== Metabolites identified in the liver of pregnant mice at embryonic day 17.5 ==

Livers were collected from pregnant mice at day 17.5 of gestation, and their small molecules were identified by untargeted LC-MS/MS with spectral library matching. The dams came from a maternal immune activation study and were injected with the viral mimic poly(I:C) or with saline. Some dams were also treated with streptomycin to deplete their gut microbiota. The list pools all of these conditions.

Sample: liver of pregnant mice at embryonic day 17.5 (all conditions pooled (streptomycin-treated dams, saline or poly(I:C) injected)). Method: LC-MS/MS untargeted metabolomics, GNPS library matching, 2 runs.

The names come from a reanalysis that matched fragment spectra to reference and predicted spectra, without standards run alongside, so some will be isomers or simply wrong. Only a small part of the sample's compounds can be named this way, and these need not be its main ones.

Molecule	Runs found in
Lumichrome	2/2
N-Acetylphenylalanine	2/2
N6-Succinyladenosine	2/2
Tyrosine	2/2
Riboflavin	1/2
Taurohyocholic acid	1/2

Riboflavin and its breakdown product lumichrome are both present; lumichrome may partly form from riboflavin during handling or ionization. Taurohyocholic acid is a taurine-conjugated bile acid, and in mouse samples a library match to it may instead reflect an isomer such as a tauromuricholic acid.